# Zymomonas mobilis ZMO1198 (5-aminolevulinate synthase)

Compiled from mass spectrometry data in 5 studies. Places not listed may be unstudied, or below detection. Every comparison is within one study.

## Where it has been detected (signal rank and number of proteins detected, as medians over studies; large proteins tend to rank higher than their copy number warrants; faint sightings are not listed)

- cultured cells  rank 460 of 1500 (5 studies, 290 to 480)

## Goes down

- cell pellets of Zymomonas mobilis ZM4 expressing Caulobacter crescentus glycosyl hydrolase GH3; cellobiose-adapted growth vs glucose growth: 6.3x (n=3)
- extracellular fraction (culture supernatant) of Zymomonas mobilis ZM4 expressing Caulobacter crescentus glycosyl hydrolase GH3; cellobiose-adapted growth vs glucose growth: 1.8x (n=3)
- anaerobic minimal-medium cultures of Zymomonas mobilis ZM4 grown on glucose; ammonium-limited shift to N2 fixation (1 h) vs ammonium-replete control at 1 h: 2.2x (n=2)
- anaerobic minimal-medium cultures of Zymomonas mobilis ZM4 grown on glucose; ammonium-limited shift to N2 fixation (2 h) vs ammonium-replete control at 2 h: 2.6x (n=2)
- anaerobic minimal-medium cultures of Zymomonas mobilis ZM4 grown on glucose; 6 h vs first sample during ammonium-limited shift to N2 fixation: 1.8x (n=3)
- Zymomonas mobilis ZM4 cultures grown anaerobically; 50% hydrolysate vs minimal medium: 1.8x (n=3)
- Zymomonas mobilis ZM4 cultures grown anaerobically; 100% hydrolysate vs minimal medium: 1.5x (n=3)
- Zymomonas mobilis ZM4 cultures grown anaerobically; 0.1 M isobutanol vs untreated minimal medium: 1.8x (n=4)
- Zymomonas mobilis ZM4 cultures grown anaerobically; 0.15 M isobutanol vs untreated minimal medium: 2.6x (n=4)